## Probable alpha-1,6-mannosyltransferase MNN10 (MNN10), Saccharomyces cerevisiae [P50108]

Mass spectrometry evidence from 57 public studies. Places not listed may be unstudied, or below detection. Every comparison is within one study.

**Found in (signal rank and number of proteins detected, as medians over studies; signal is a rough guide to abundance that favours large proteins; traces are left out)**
  cultured cells | no. 1500 of 3500 (51 studies, middle half 1300 to 1900)

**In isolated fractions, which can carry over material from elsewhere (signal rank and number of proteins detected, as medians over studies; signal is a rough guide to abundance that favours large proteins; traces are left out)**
  cultured cells, vacuolar membrane | no. 160 of 2600 (1 study)
  cultured cells, carbonate-washed membranes | no. 340 of 2900 (1 study)
  cultured cells, 24,000 g pellet | no. 580 of 3400 (1 study)
  cultured cells, 12,000 g pellet | no. 600 of 3600 (1 study)
  cultured cells, ER membranes, Rtn1 immunoisolation | no. 410 of 1600 (1 study)
  cultured cells, ER membranes, Elo3 immunoisolation | no. 510 of 2100 (1 study)
  cultured cells, chromatin | no. 890 of 4000 (1 study)
  cultured cells, mitochondria | no. 790 of 2900 (2 studies, 780 to 810)
  cultured cells, 6,000 g pellet | no. 960 of 4000 (1 study)
  cultured cells, crude membranes | no. 910 of 3500 (1 study)
  cultured cells, insoluble fraction | no. 920 of 3300 (1 study)

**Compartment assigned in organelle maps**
  Golgi apparatus | yeast cells
  golgi apparatus | yeast cells

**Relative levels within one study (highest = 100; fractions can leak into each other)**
  fractions of cultured cells: ER membranes, Rtn1 immunoisolation 100, carbonate-washed membranes 67, crude membranes 27, whole 9
  fractions of cultured cells: 12,000 g pellet 100, 24,000 g pellet 85, 6,000 g pellet 69, 1,000 g pellet 54, down to cytosol 1

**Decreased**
  chromatin fraction of alpha-factor G1-arrested Saccharomyces cerevisiae cells | Zeocin vs untreated, in wild-type cells | 1.4x (n=3)
  clarified lysate of Saccharomyces cerevisiae BY4742 cells from log-phase culture | desiccated and rehydrated soluble fraction vs total lysate | 3x (n=3)

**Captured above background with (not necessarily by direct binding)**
  anti-ALFA pull-downs from Saccharomyces cerevisiae cells | ALFA-tagged Lcb1 pull-down vs untagged control pull-down | 2.6x (n=3)

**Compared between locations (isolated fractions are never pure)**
  Saccharomyces cerevisiae cells expressing Elo3 bait grown in SCD complete medium | Elo3-isolated ER membranes vs whole cell lysate | 14x higher (n=3)
  Saccharomyces cerevisiae cells expressing Rtn1 bait grown in SCD complete medium | Rtn1-isolated ER membranes vs whole cell lysate | 13x higher (n=3)